Zymomonas mobilis Sel1 domain protein repeat-containing protein (ZMO0133)

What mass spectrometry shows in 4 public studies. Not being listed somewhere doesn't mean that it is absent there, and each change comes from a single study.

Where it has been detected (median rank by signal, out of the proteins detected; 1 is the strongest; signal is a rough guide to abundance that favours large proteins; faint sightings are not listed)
- cultured cells [no. 830 of 1600 (1 study)]

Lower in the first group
- aerobic vs anaerobic growth, rich medium, growth phase, in Zymomonas mobilis ZM4 cells grown in rich medium with glucose: 1.5x (n=3)
- ammonium-limited shift to N2 fixation (1 h) vs ammonium-replete control at 1 h, in anaerobic minimal-medium cultures of Zymomonas mobilis ZM4 grown on glucose: 1.7x (n=2)
- ammonium-limited shift to N2 fixation (2 h) vs ammonium-replete control at 2 h, in anaerobic minimal-medium cultures of Zymomonas mobilis ZM4 grown on glucose: 2.4x (n=2)
- 6 h vs first sample during ammonium-limited shift to N2 fixation, in anaerobic minimal-medium cultures of Zymomonas mobilis ZM4 grown on glucose: 8.8x (n=3)
- 25% hydrolysate vs minimal medium, in Zymomonas mobilis ZM4 cultures grown anaerobically: 17x (n=3)
- 50% hydrolysate vs minimal medium, in Zymomonas mobilis ZM4 cultures grown anaerobically: 6.7x (n=3)
- 100% hydrolysate vs minimal medium, in Zymomonas mobilis ZM4 cultures grown anaerobically: 3.7x (n=3)
- 0.15 M isobutanol vs untreated minimal medium, in Zymomonas mobilis ZM4 cultures grown anaerobically: 2.8x (n=4)